**FERM, ARHGEF and pleckstrin domain-containing protein 1 (farp1) in Danio rerio**

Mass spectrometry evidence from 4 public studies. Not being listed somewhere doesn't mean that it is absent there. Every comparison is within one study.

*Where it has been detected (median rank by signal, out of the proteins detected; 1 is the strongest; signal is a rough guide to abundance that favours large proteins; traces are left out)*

  PAC2 cells	rank 2800 of 6400 (1 study)
  larval trunk	rank 3500 of 6800 (1 study)
  embryo	rank 3800 of 7700 (1 study)
  larva	rank 4200 of 6000 (1 study)